# Neurospora crassa NAM9 (Small ribosomal subunit protein uS4m)

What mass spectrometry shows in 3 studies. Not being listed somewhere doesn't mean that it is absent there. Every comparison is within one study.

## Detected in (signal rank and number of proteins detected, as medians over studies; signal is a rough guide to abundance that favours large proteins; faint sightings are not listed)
  mycelium; rank 710 of 3600 (1 study)
  cultured cells; rank 760 of 3200 (2 studies, 390 to 1100)
  conidia; rank 1900 of 3600 (1 study)